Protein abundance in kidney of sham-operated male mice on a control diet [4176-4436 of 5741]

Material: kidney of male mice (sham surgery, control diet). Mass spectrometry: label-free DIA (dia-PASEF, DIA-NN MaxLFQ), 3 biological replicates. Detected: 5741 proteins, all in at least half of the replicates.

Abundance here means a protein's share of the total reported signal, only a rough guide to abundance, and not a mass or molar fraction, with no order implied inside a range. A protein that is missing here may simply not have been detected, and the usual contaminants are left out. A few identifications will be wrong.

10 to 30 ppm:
Abcc10 – ATP-binding cassette sub-family C member 10 [Q8R4P9]
Agt – Angiotensinogen [P11859]
Ahctf1 – Protein ELYS [Q8CJF7]
Als2 – Alsin [Q920R0]
Angel2 – Protein angel homolog 2 [Q8K1C0]
Ankib1 – Ankyrin repeat and IBR domain-containing protein 1 [Q6ZPS6]
Ankle2 – Ankyrin repeat and LEM domain-containing protein 2 [Q6P1H6]
Anp32e – Acidic leucine-rich nuclear phosphoprotein 32 family member E [P97822]
Aoah – Acyloxyacyl hydrolase [O35298]
Ap4e1 – AP-4 complex subunit epsilon-1 [Q80V94]
Apaf1 – Apoptotic protease-activating factor 1 [O88879]
Apbb2 – Amyloid beta precursor protein binding family B member 2 [Q9DBR4]
Apoc1 – Apolipoprotein C-I [P34928]
Arhgap12 – Rho GTPase-activating protein 12 [Q8C0D4]
Arhgap35 – Rho GTPase-activating protein 35 [Q91YM2]
Arhgef10l – Rho guanine nucleotide exchange factor 10-like protein [A2AWP8]
Arhgef18 – Rho guanine nucleotide exchange factor 18 [Q6P9R4]
Arrb1 – Beta-arrestin-1 [Q8BWG8]
Aspn – Asporin [Q99MQ4]
Atg5 – Autophagy protein 5 [Q99J83]
Atp2a3 – Sarcoplasmic/endoplasmic reticulum calcium ATPase 3 [Q64518]
Atp8a1 – Phospholipid-transporting ATPase IA [P70704]
Atp9a – Probable phospholipid-transporting ATPase IIA [O70228]
B4gat1 – Beta-1,4-glucuronyltransferase 1 [Q8BWP8]
Bag2 – BAG family molecular chaperone regulator 2 [Q91YN9]
Bccip – BRCA2 and CDKN1A-interacting protein [Q9CWI3]
Bloc1s1 – Biogenesis of lysosome-related organelles complex 1 subunit 1 [O55102]
Cacna2d1 – Voltage-dependent calcium channel subunit alpha-2/delta-1 [O08532]
Cad – Multifunctional protein CAD [B2RQC6]
Calcoco1 – Calcium-binding and coiled-coil domain-containing protein 1 [Q8CGU1]
Capn5 – Calpain-5 [O08688]
Capn7 – Calpain-7 [Q9R1S8]
Carhsp1 – Calcium-regulated heat stable protein 1 [Q9CR86]
Cast – Calpastatin [P51125]
Cdc42bpa – Serine/threonine-protein kinase MRCK alpha [Q3UU96]
Cdkn2aip – CDKN2A-interacting protein [Q8BI72]
Ces2e – Pyrethroid hydrolase Ces2e [Q8BK48]
Cggbp1 – CGG triplet repeat-binding protein 1 [Q8BHG9]
Chka – Choline kinase alpha [O54804]
Chuk – Inhibitor of nuclear factor kappa-B kinase subunit alpha [Q60680]
Churc1 – Protein Churchill [Q6DG52]
Ciao3 – Cytosolic iron-sulfur assembly component 3 [Q7TMW6]
Cib1 – Calcium and integrin-binding protein 1 [Q9Z0F4]
Cln5 – Bis(monoacylglycero)phosphate synthase CLN5 [Q3UMW8]
Cmip – C-Maf-inducing protein [Q9D486]
Cnnm3 – Metal transporter CNNM3 [Q32NY4]
Cog4 – Conserved oligomeric Golgi complex subunit 4 [Q8R1U1]
Cog5 – Conserved oligomeric Golgi complex subunit 5 [Q8C0L8]
Ctdp1 – RNA polymerase II subunit A C-terminal domain phosphatase [Q7TSG2]
Ctss – Cathepsin S [O70370]
Cybb – NADPH oxidase 2 [Q61093]
Dapk1 – Death-associated protein kinase 1 [Q80YE7]
Ddrgk1 – DDRGK domain-containing protein 1 [Q80WW9]
Ddx47 – Probable ATP-dependent RNA helicase DDX47 [Q9CWX9]
Depdc7 – DEP domain-containing protein 7 [Q91WS7]
Dmap1 – DNA methyltransferase 1-associated protein 1 [Q9JI44]
Dnaaf10 – Dynein axonemal assembly factor 10 [Q8BGF3]
Dolpp1 – Dolichyldiphosphatase 1 [Q9JMF7]
Ecm1 – Extracellular matrix protein 1 [Q61508]
Eed – Polycomb protein EED [Q921E6]
Eef1akmt2 – EEF1A lysine methyltransferase 2 [Q9D853]
Eif2ak2 – Interferon-induced, double-stranded RNA-activated protein kinase [Q03963]
Elovl7 – Very long chain fatty acid elongase 7 [Q9D2Y9]
Eml3 – Echinoderm microtubule-associated protein-like 3 [Q8VC03]
Ephb4 – Ephrin type-B receptor 4 [P54761]
Erg28 – Ergosterol biosynthetic protein 28 homolog [Q9ERY9]
Erlec1 – Endoplasmic reticulum lectin 1 [Q8VEH8]
Evi5 – Ecotropic viral integration site 5 protein [P97366]
Exosc7 – Exosome complex exonuclease RRP42 [Q9D0M0]
F10 – Coagulation factor X [O88947]
Faah – Fatty-acid amide hydrolase 1 [O08914]
Fbxo3 – F-box only protein 3 [Q9DC63]
Fbxo6 – F-box only protein 6 [Q9QZN4]
Fbxw11 – F-box/WD repeat-containing protein 11 [Q5SRY7]
Fgd4 – FYVE, RhoGEF and PH domain-containing protein 4 [Q91ZT5]
Fhip1b – FHF complex subunit HOOK-interacting protein 1B [Q3U2I3]
Fig4 – Polyphosphoinositide phosphatase [Q91WF7]
Fndc3a – Fibronectin type-III domain-containing protein 3A [Q8BX90]
Frk – Tyrosine-protein kinase FRK [Q922K9]
Fxr2 – RNA-binding protein FXR2 [Q9WVR4]
Gemin5 – Gem-associated protein 5 [Q8BX17]
Git2 – ARF GTPase-activating protein GIT2 [Q9JLQ2]
Gjb1 – Gap junction beta-1 protein [P28230]
Gnao1 – Guanine nucleotide-binding protein G(o) subunit alpha [P18872]
Gramd2b – GRAM domain-containing protein 2B [Q6PEM6]
Gtf3c1 – General transcription factor 3C polypeptide 1 [Q8K284]
Gtf3c4 – General transcription factor 3C polypeptide 4 [Q8BMQ2]
Gucy1a1 – Guanylate cyclase soluble subunit alpha-1 [Q9ERL9]
Hbs1l – HBS1-like protein [Q69ZS7]
Hdac10 – Polyamine deacetylase HDAC10 [Q6P3E7]
Helb – DNA helicase B [Q6NVF4]
Hgh1 – Protein HGH1 homolog [Q8C3I8]
Hnf4a – Hepatocyte nuclear factor 4-alpha [P49698]
Hpn – Serine protease hepsin [O35453]
Hspbp1 – Hsp70-binding protein 1 [Q99P31]
Ifitm3 – Interferon-induced transmembrane protein 3 [Q9CQW9]
Ift122 – Intraflagellar transport protein 122 homolog [Q6NWV3]
Ift70b – Intraflagellar transport protein 70B [Q9CY00]
Ift80 – Intraflagellar transport protein 80 homolog [Q8K057]
Igfbp4 – Insulin-like growth factor-binding protein 4 [P47879]
Ikbkb – Inhibitor of nuclear factor kappa-B kinase subunit beta [O88351]
Il1rap – Interleukin-1 receptor accessory protein [Q61730]
Ildr1 – Immunoglobulin-like domain-containing receptor 1 [Q8CBR1]
Inpp5d – Phosphatidylinositol 3,4,5-trisphosphate 5-phosphatase 1 [Q9ES52]
Inppl1 – Phosphatidylinositol 3,4,5-trisphosphate 5-phosphatase 2 [Q6P549]
Ints3 – Integrator complex subunit 3 [Q7TPD0]
Ints4 – Integrator complex subunit 4 [Q8CIM8]
Ints6 – Integrator complex subunit 6 [Q6PCM2]
Irf6 – Interferon regulatory factor 6 [P97431]
Itga7 – Integrin alpha-7 [Q61738]
Itgb2 – Integrin beta-2 [P11835]
Jak1 – Tyrosine-protein kinase JAK1 [P52332]
Jam3 – Junctional adhesion molecule C [Q9D8B7]
Kazn – Kazrin [Q69ZS8]
Kcnj15 – ATP-sensitive inward rectifier potassium channel 15 [O88932]
Kct2 – Keratinocyte-associated transmembrane protein 2 [Q8K201]
Kif3a – Kinesin-like protein KIF3A [P28741]
Kirrel1 – Kin of IRRE-like protein 1 [Q80W68]
Klc3 – Kinesin light chain 3 [Q91W40]
Klhdc4 – Kelch domain-containing protein 4 [Q921I2]
Klkb1 – Plasma kallikrein [P26262]
Kti12 – Protein KTI12 homolog [Q9D1R2]
Lancl2 – LanC-like protein 2 [Q9JJK2]
Lipe – Hormone-sensitive lipase [P54310]
Lmbrd2 – G-protein coupled receptor-associated protein LMBRD2 [Q8C561]
Lpin1 – Phosphatidate phosphatase LPIN1 [Q91ZP3]
Lrrc57 – Leucine-rich repeat-containing protein 57 [Q9D1G5]
Lrrfip1 – Leucine-rich repeat flightless-interacting protein 1 [Q3UZ39]
Ltbp4 – Latent-transforming growth factor beta-binding protein 4 [Q8K4G1]
Ltn1 – E3 ubiquitin-protein ligase listerin [Q6A009]
Lxn – Latexin [P70202]
Lyn – Tyrosine-protein kinase Lyn [P25911]
Lzts3 – Leucine zipper putative tumor suppressor 3 [A2AHG0]
Mafk – Transcription factor MafK [Q61827]
Marcks – Myristoylated alanine-rich C-kinase substrate [P26645]
Mcmbp – Mini-chromosome maintenance complex-binding protein [Q8R3C0]
Meis2/Meis1 – Homeobox protein Meis2 [P97367]
Mettl9 – Protein-L-histidine N-pros-methyltransferase [Q9EPL4]
Mios – GATOR2 complex protein MIOS [Q8VE19]
Mpdz – Multiple PDZ domain protein [Q8VBX6]
Mre11 – Double-strand break repair protein MRE11 [Q61216]
Mtmr14 – Phosphatidylinositol-3,5-bisphosphate 3-phosphatase MTMR14 [Q8VEL2]
Mtrf1l – Peptide chain release factor 1-like, mitochondrial [Q8BJU9]
Mtus1 – Microtubule-associated tumor suppressor 1 homolog [Q5HZI1]
Nenf – Neudesin [Q9CQ45]
Nherf4 – Na(+)/H(+) exchange regulatory cofactor NHE-RF4 [Q99MJ6]
Nkiras2 – NF-kappa-B inhibitor-interacting Ras-like protein 2 [Q9CR56]
Nop2 – 28S rRNA (cytosine-C(5))-methyltransferase [Q922K7]
Nrbp1 – Nuclear receptor-binding protein [Q99J45]
Nrp1 – Neuropilin-1 [P97333]
Nsun4 – 5-cytosine rRNA methyltransferase NSUN4 [Q9CZ57]
Nub1 – NEDD8 ultimate buster 1 [P54729]
Nudcd1 – NudC domain-containing protein 1 [Q6PIP5]
Ogfr – Opioid growth factor receptor [Q99PG2]
Pard3 – Partitioning defective 3 homolog [Q99NH2]
Parp3 – Protein mono-ADP-ribosyltransferase PARP3 [Q3ULW8]
Pbxip1 – Pre-B-cell leukemia transcription factor-interacting protein 1 [Q3TVI8]
Pdcd2 – Programmed cell death protein 2 [P46718]
Pdcd5 – Programmed cell death protein 5 [P56812]
Pde3a – cGMP-inhibited 3',5'-cyclic phosphodiesterase 3A [Q9Z0X4]
Pde4dip – Myomegalin [Q80YT7]
Pdf – Peptide deformylase, mitochondrial [S4R2K0]
Pdgfrb – Platelet-derived growth factor receptor beta [P05622]
Pelp1 – Proline-, glutamic acid- and leucine-rich protein 1 [Q9DBD5]
Pex13 – Peroxisomal membrane protein PEX13 [Q9D0K1]
Pex39 – Peroxisomal biogenesis factor 39 [Q9D727]
Pex7 – Peroxisomal targeting signal 2 receptor [P97865]
Phka2 – Phosphorylase b kinase regulatory subunit alpha, liver isoform [Q8BWJ3]
Phkb – Phosphorylase b kinase regulatory subunit beta [Q7TSH2]
Pigs – GPI-anchor transamidase component PIGS [Q6PD26]
Pip4k2a – Phosphatidylinositol 5-phosphate 4-kinase type-2 alpha [O70172]
Polb – DNA polymerase beta [Q8K409]
Polr2g – DNA-directed RNA polymerase II subunit RPB7 [P62488]
Ppm1f – Protein phosphatase 1F [Q8CGA0]
Ppp2r1b – Serine/threonine-protein phosphatase 2A 65 kDa regulatory subunit A beta isoform [Q7TNP2]
Ppp4c – Serine/threonine-protein phosphatase 4 catalytic subunit [P97470]
Prp4k – Serine/threonine-protein kinase PRP4 homolog [Q61136]
Prpf3 – U4/U6 small nuclear ribonucleoprotein Prp3 [Q922U1]
Prps1 – Ribose-phosphate pyrophosphokinase 1 [Q9D7G0]
Psat1 – Phosphoserine aminotransferase [Q99K85]
Psmb10 – Proteasome subunit beta type-10 [O35955]
Ptgis – Prostacyclin synthase [O35074]
Qrich1 – Transcriptional regulator QRICH1 [Q3UA37]
Rab12 – Ras-related protein Rab-12 [P35283]
Rab38 – Ras-related protein Rab-38 [Q8QZZ8]
Rad50 – DNA repair protein RAD50 [P70388]
Rapgef5 – Rap guanine nucleotide exchange factor 5 [Q8C0Q9]
Rassf6 – Ras association domain-containing protein 6 [Q80UQ2]
Rbks – Ribokinase [Q8R1Q9]
Rheb – GTP-binding protein Rheb [Q921J2]
Rimoc1 – RAB7A-interacting MON1-CCZ1 complex subunit 1 [Q8BR90]
Rin3 – Ras and Rab interactor 3 [P59729]
Rnf121 – E3 ubiquitin ligase Rnf121 [Q8R1Z9]
Rnf14 – E3 ubiquitin-protein ligase RNF14 [Q9JI90]
Rpap3 – RNA polymerase II-associated protein 3 [Q9D706]
Rpia – Ribose-5-phosphate isomerase [P47968]
Rpp30 – Ribonuclease P protein subunit p30 [O88796]
S100a13 – Protein S100-A13 [P97352]
Selenbp2 – Selenium-binding protein 2 [Q63836]
Sf3b4 – Splicing factor 3B subunit 4 [Q8QZY9]
Sh3glb2 – Endophilin-B2 [Q8R3V5]
Shank2 – SH3 and multiple ankyrin repeat domains protein 2 [Q80Z38]
Shtn1 – Shootin-1 [Q8K2Q9]
Slc15a2 – Solute carrier family 15 member 2 [Q9ES07]
Slc16a10 – Monocarboxylate transporter 10 [Q3U9N9]
Slc19a3 – Thiamine transporter 2 [Q99PL8]
Slc30a5 – Proton-coupled zinc antiporter SLC30A5 [Q8R4H9]
Slc38a3 – Sodium-coupled neutral amino acid transporter 3 [Q9DCP2]
Slc52a2 – Solute carrier family 52, riboflavin transporter, member 2 [Q9D8F3]
Slc6a13 – Sodium- and chloride-dependent GABA transporter 2 [P31649]
Smap2 – Stromal membrane-associated protein 2 [Q7TN29]
Smyd5 – Protein-lysine N-trimethyltransferase SMYD5 [Q3TYX3]
Snapin – SNARE-associated protein Snapin [Q9Z266]
Sort1 – Sortilin [Q6PHU5]
Sparc – SPARC [P07214]
Sphk2 – Sphingosine kinase 2 [Q9JIA7]
Spin1 – Spindlin-1 [Q61142]
Sra1 – Steroid receptor RNA activator 1 [Q80VJ2]
Src – Proto-oncogene tyrosine-protein kinase Src [P05480]
Srprb – Signal recognition particle receptor subunit beta [P47758]
St6galnac2 – Alpha-N-acetylgalactosaminide alpha-2,6-sialyltransferase 2 [P70277]
Stambp – STAM-binding protein [Q9CQ26]
Stx16 – Syntaxin-16 [Q8BVI5]
Sugp1 – SURP and G-patch domain-containing protein 1 [Q8CH02]
Supt4h1a/Supt4h1b – Transcription elongation factor SPT4-A [P63271]
Syngr1 – Synaptogyrin-1 [O55100]
Tacc1 – Transforming acidic coiled-coil-containing protein 1 [Q6Y685]
Tapt1 – Transmembrane anterior posterior transformation protein 1 [Q4VBD2]
Tbcc – Tubulin-specific chaperone C [Q8VCN9]
Tbce – Tubulin-specific chaperone E [Q8CIV8]
Tecpr1 – Tectonin beta-propeller repeat-containing protein 1 [Q80VP0]
Tgfbr3 – Transforming growth factor beta receptor type 3 [O88393]
Tgoln1 – Trans-Golgi network integral membrane protein 1 [Q62313]
Thoc5 – THO complex subunit 5 homolog [Q8BKT7]
Tmem106b – Transmembrane protein 106B [Q80X71]
Tmx4 – Thioredoxin-related transmembrane protein 4 [Q8C0L0]
Trappc2 – Trafficking protein particle complex subunit 2 [Q9CQP2]
Tsc22d1 – TSC22 domain family protein 1 [P62500]
Ttn – Titin [A2ASS6]
Tysnd1 – Peroxisomal leader peptide-processing protease [Q9DBA6]
Tyw5 – tRNA wybutosine-synthesizing protein 5 [A2RSX7]
Ube2f – NEDD8-conjugating enzyme UBE2F [Q9CY34]
Ubqln2 – Ubiquilin-2 [Q9QZM0]
Ubxn4 – UBX domain-containing protein 4 [Q8VCH8]
Use1 – Vesicle transport protein USE1 [Q9CQ56]
Usp39 – Ubiquitin carboxyl-terminal hydrolase 39 [Q3TIX9]
Utp6 – U3 small nucleolar RNA-associated protein 6 homolog [Q8VCY6]
Vav2 – Guanine nucleotide exchange factor VAV2 [Q60992]
Vps4a – Vacuolar protein sorting-associated protein 4A [Q8VEJ9]
Vrk1 – Serine/threonine-protein kinase VRK1 [Q80X41]
Wdfy2 – WD repeat and FYVE domain-containing protein 2 [Q8BUB4]
Wdr12 – Ribosome biogenesis protein WDR12 [Q9JJA4]
Wdr59 – GATOR2 complex protein WDR59 [Q8C0M0]
Wdr6 – tRNA (34-2'-O)-methyltransferase regulator WDR6 [Q99ME2]
Wnk1 – Serine/threonine-protein kinase WNK1 [P83741]
Wrnip1 – ATPase WRNIP1 [Q91XU0]
Wwp2 – NEDD4-like E3 ubiquitin-protein ligase WWP2 [Q9DBH0]
Xrcc1 – DNA repair protein XRCC1 [Q60596]
Ylpm1 – YLP motif-containing protein 1 [Q9R0I7]
Zfyve21 – Zinc finger FYVE domain-containing protein 21 [Q8VCM3]
Zhx2 – Zinc fingers and homeoboxes protein 2 [Q8C0C0]